**Salicylic acid**

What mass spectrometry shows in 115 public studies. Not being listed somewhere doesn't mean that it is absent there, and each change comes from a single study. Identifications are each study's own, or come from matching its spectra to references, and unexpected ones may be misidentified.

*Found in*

blood plasma (Homo sapiens): 20 studies
blood serum (Homo sapiens): 10 studies
feces (Homo sapiens): 9 studies
blood serum (Mus musculus): 9 studies
urine (Homo sapiens): 7 studies
blood plasma (Mus musculus): 6 studies
cecal contents (Mus musculus): 3 studies
heart (Mus musculus): 3 studies
saliva (Homo sapiens): 2 studies
blood (Homo sapiens): 2 studies
kidney (Mus musculus): 2 studies
liver (Mus musculus): 2 studies
leaf (Zea mays): 2 studies
feces (microbial community with Homo sapiens): 2 studies
eggs (Aedes albopictus): 1 study
bulb (Allium sativum): 1 study
inflorescence (Arabidopsis thaliana): 1 study
leaf (Arabidopsis thaliana): 1 study
root (Arabidopsis thaliana): 1 study
edible part (Beta vulgaris): 1 study
skeletal muscle (Bos taurus): 1 study
milk (Capra hircus): 1 study
edible part (Capsicum annuum): 1 study
whole larvae (Centroptilum triangulifer): 1 study
mother bulb (Corydalis yanhusuo): 1 study
son bulb (Corydalis yanhusuo): 1 study
larva (Danio rerio): 1 study
edible part (Daucus carota): 1 study
cultured cells (Eggerthella lenta): 1 study
fruit (Eriobotrya japonica): 1 study
edible part (Fragaria x ananassa): 1 study
fruit (Fragaria x ananassa): 1 study
cultured cells (Fusobacterium nucleatum): 1 study
edible part (Glycine max): 1 study
latex (Hevea brasiliensis): 1 study
MDA-MB-468 cells (Homo sapiens): 1 study
scalp (Homo sapiens): 1 study
armpit skin surface (Homo sapiens): 1 study
keratinocytes (Homo sapiens): 1 study
melanoma cells (Homo sapiens): 1 study
pancreatic cyst fluid (Homo sapiens): 1 study
muscle (Homo sapiens): 1 study
blood serum (Homo sapiens with Plasmodium falciparum): 1 study
liver (Homo sapiens): 1 study
intestinal lumen (Homo sapiens): 1 study
stool (Homo sapiens): 1 study
thyroid (Homo sapiens): 1 study
cerebellum (Homo sapiens): 1 study
inferior temporal gyrus (Homo sapiens): 1 study
HEK293T cells (Homo sapiens): 1 study
IMR-90 cells (Homo sapiens): 1 study
clear cell renal cell carcinoma (Homo sapiens): 1 study
kidney (Homo sapiens): 1 study
edible part (Lactuca sativa): 1 study
leaf (Lactuca sativa): 1 study
fruit (Malus domestica): 1 study
blood plasma (Mirounga angustirostris): 1 study
cecal contents (Mus musculus with Clostridioides difficile): 1 study
feces (Mus musculus): 1 study
bone marrow-derived macrophages (Mus musculus): 1 study
cecal contents (Mus musculus with Clostridium sporogenes): 1 study
feces (Mus musculus with Clostridium sporogenes): 1 study
urine (Mus musculus): 1 study
blood plasma (Mus musculus with Plasmodium chabaudi): 1 study
cecum (Mus musculus with Escherichia coli): 1 study
cecum (Mus musculus): 1 study
colon contents (Mus musculus): 1 study
colon mucosa (Mus musculus): 1 study
bladder (Mus musculus): 1 study
brain (Mus musculus): 1 study
lung (Mus musculus): 1 study
quadriceps muscle (Mus musculus): 1 study
pancreas (Mus musculus): 1 study
spleen (Mus musculus): 1 study
thymus (Mus musculus): 1 study
tongue (Mus musculus): 1 study
colon (Mus musculus): 1 study
edible part (Ocimum basilicum): 1 study
leaf (Ocimum basilicum): 1 study
edible part (Olea europaea): 1 study
caryopsis (Oryza sativa): 1 study
whole plant (Oryza sativa): 1 study
flag leaf (Oryza sativa): 1 study
rumen fluid (Ovis aries): 1 study
leaf (Panicum maximum): 1 study
cultured cells (Phaeodactylum tricornutum): 1 study
edible part (Phaseolus vulgaris): 1 study
fruit (Prunus armeniaca): 1 study
edible part (Prunus persica): 1 study
edible part (Pyrus communis): 1 study
root (Quercus ilex): 1 study
placenta (Rattus norvegicus): 1 study
amniotic fluid (Rattus norvegicus): 1 study
right ventricle (Rattus norvegicus): 1 study
urine (Rattus norvegicus): 1 study
blood plasma (Rattus norvegicus): 1 study
plant tissue (Salix chienii): 1 study
seed (Solanum lycopersicum with Solanum pimpinellifolium): 1 study
edible part (Solanum lycopersicum): 1 study
fruit (Solanum lycopersicum): 1 study
edible part (Spinacia oleracea): 1 study
leaf (Zea mays with Cochliobolus heterostrophus): 1 study
feces (microbial community with Canis lupus familiaris): 1 study
coastal seawater (microbial community): 1 study
oceanic water column (microbial community): 1 study

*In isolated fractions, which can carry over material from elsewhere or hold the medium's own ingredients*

BeWo cells, culture medium (Homo sapiens): 1 study
reactor water, culture medium (microbial community): 1 study

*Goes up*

cecal content of cefoperazone-treated adult C57BL/6 mice | 12 h after C. difficile challenge vs before challenge | 1.8-fold (n=7)
cecal content of cefoperazone-treated adult C57BL/6 mice | 24 h after C. difficile challenge vs before challenge | 1.9-fold (n=7)
cecal content of cefoperazone-treated adult C57BL/6 mice | 30 h after C. difficile challenge vs before challenge | 1.6-fold (n=7)
feces of infants and young children | age 24 months vs birth | 4.5-fold (n=40)
liver of male C57BL/6NCrl mice | 24-month-old vs 3-month-old | 4.7-fold (n=7)

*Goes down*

serum of adults with cholelithiasis vs serum of adults | cholelithiasis with Liver-Gallbladder Damp-Heat syndrome vs healthy | 2.9-fold (n=28)
caecal contents of adult male conventional C57BL/6J mice | restraint stress (collected immediately) vs naive | 1.7-fold (n=7)
caecal contents of adult male colonized germ-free C57BL/6J mice | restraint stress (collected 45 min later) vs naive | 1.9-fold (n=7)
luminal contents of the cecum of C57BL/6 mice | amoxicillin vs vehicle | 2.1-fold (n=6)
colon tissue of TIGAR-floxed mice | intestinal epithelium-specific TIGAR knockout vs wild type, both with DSS | 6.4-fold (n=3)
stool of healthy adult volunteers | exclusive enteral nutrition diet vs omnivore diet | 2.8-fold (n=10)
son bulbs of field-grown Corydalis yanhusuo | maturity period vs expansion period | 4.3-fold (n=3)
overnight urine of adult Sprague-Dawley rats | high-salt diet (4.0% NaCl) for 14 days vs low-salt diet (0.4% NaCl) | 1.7-fold (n=5)

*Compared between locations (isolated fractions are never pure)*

Quercus ilex | root vs leaf | quantified only in Root (n=3)